Equus caballus NLN (neurolysin (metallopeptidase M3 family))

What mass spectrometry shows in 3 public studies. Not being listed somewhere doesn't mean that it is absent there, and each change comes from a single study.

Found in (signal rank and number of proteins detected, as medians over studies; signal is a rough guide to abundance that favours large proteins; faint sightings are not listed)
• left atrium [#1200 of 3100 (3 studies, 1000 to 2100)]
• right atrium [#1500 of 3900 (2 studies, 1000 to 2000)]
• left ventricle [#1700 of 3600 (2 studies, 950 to 2500)]
• right ventricle [#2200 of 4600 (1 study)]